## TPCN2 Two pore channel protein 2, Homo sapiens

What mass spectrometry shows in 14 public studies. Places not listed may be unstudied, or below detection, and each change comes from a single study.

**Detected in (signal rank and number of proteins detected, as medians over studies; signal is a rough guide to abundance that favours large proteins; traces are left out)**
  MNT-1 cells — rank 2100 of 5800 (2 studies, 1700 to 2500)
  melanoma — rank 5100 of 7300 (1 study)
  iPSC-derived macrophages — rank 6200 of 9100 (1 study)

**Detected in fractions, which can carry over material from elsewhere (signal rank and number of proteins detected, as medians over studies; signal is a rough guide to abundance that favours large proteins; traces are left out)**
  A549 cells, late endosomes (Homo sapiens with Influenza A virus) — rank 500 of 7200 (1 study)
  A549 cells, early endosomes (Homo sapiens with Influenza A virus) — rank 2000 of 7400 (1 study)

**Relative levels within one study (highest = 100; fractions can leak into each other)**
  SK-BR-3 cells 100, HCC1937 cells 92, MCF7 cells 69, BT-549 cells 66, down to HCC1569 cells 36
  HCC1143 cells 100, HCC38 cells 87, T47D cells 81, SUM149PT cells 75, down to CAL-51 cells 43
  HCC1599 cells 100, HCC1937 cells 56, MDA-MB-453 cells 53, MDA-MB-468 cells 52, down to HCC2157 cells 35
  SK-MEL-3 cells 100, SH-4 cells 11, RPMI-7951 cells 11, A375 cells 6, down to SK-MEL-1 cells 1
  A3 cells 100, MOLT-14 cells 96, COG-LL-332h cells 91, P12-ICHIKAWA cells 89, down to NALL-1 cells 8

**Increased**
  human MCF7 breast cancer cells | STARD7 shRNA knockdown vs control shRNA | quantified only in STARD7 knockdown (n=3)
  human SW620 colorectal adenocarcinoma cells vs human SW480 colorectal adenocarcinoma cells | SW620 vs SW480 cells | 1.4× (n=3)

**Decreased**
  human HEK293T cells | MLN4924 (2 µM, 24 h) vs DMSO | 2.2× (n=3)
  membrane proteins from human lung adenocarcinoma cell lines | CL1-5 cell line vs CL1-0 cell line | quantified only in CL1-0 (n=3)
  early-stage non-small cell lung cancer tumours | large cell neuroendocrine carcinoma vs adenocarcinoma | 1.3× (n=10)
  human SW620 colorectal adenocarcinoma cells | Pladienolide B (1.5 nM, 48 h) vs untreated | 1.3× (n=3)

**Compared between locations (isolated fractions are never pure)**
  Homo sapiens A549 cells | late vs early endosomes, infected without amphotericin B | 6.3× higher (n=3)